I79_012269 (Histone deacetylase 6) in Cricetulus griseus

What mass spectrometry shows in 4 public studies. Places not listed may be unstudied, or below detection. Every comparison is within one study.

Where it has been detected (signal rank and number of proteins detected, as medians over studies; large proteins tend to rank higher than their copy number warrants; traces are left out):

CHO-K1 cells | rank 1200 of 4400 (3 studies, 1000 to 1700)
CHO cells | rank 740 of 1100 (1 study)
CHO-K1GS cells | rank 2200 of 4700 (1 study)